Polar metabolites in culture medium of uninfected human red blood cell cultures

This is the spent medium from human A+ erythrocytes kept as controls for Babesia divergens culture. The medium is RPMI 1640 with human serum, bicarbonate and hypoxanthine, and it was incubated alongside the parasite cultures. The cell-free supernatant was cleared by centrifugation, extracted with acetonitrile and analysed by capillary electrophoresis mass spectrometry.

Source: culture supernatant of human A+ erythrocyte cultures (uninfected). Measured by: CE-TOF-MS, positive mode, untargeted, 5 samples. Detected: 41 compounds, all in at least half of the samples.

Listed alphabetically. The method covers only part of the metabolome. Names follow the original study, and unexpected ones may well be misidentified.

- 2-Aminobutyric acid or 4-Aminobutyric acid
- 4-Aminobenzoic acid
- Arginine
- Asp-Lys
- Aspartic acid
- Betaine
- CAR 2:0
- Carnitine
- Choline
- Creatine
- Creatinine
- Cystine
- Deoxyguanosine
- Gly-Asn-His
- Glycerophosphocholine
- Glycine
- Hexadecasphinganine
- Hypoxanthine
- Inosine
- Lysine
- Methionine sulfoxide
- N-Deoxyfructosyl-leucine or N-Deoxyfructosyl-isoleucine
- N-Deoxyfructosyl-phenylalanine
- N-Deoxyfructosyl-tyrosine
- N-Deoxyfructosyl-valine
- N-Fructosyl-arginine
- N-Fructosyllysine
- Neuraminic acid
- Nicotinamide mononucleotide
- Nicotinamide N-oxide
- Nicotinamide or Isonicotinamide
- Ornithine
- Proline betaine
- Pyridoxal
- Pyridoxine or Noradrenaline
- Pyroglutamine
- Thiamine
- trans-4-Hydroxyproline
- Tryptophan
- Tryptophan betaine
- Valine

Several fructosyl- and deoxyfructosyl-amino acids are present. These are early glycation (Amadori) products that form when amino acids react with the glucose in the medium. Carnitine, acetylcarnitine, creatinine and proline betaine most likely come from the added human serum.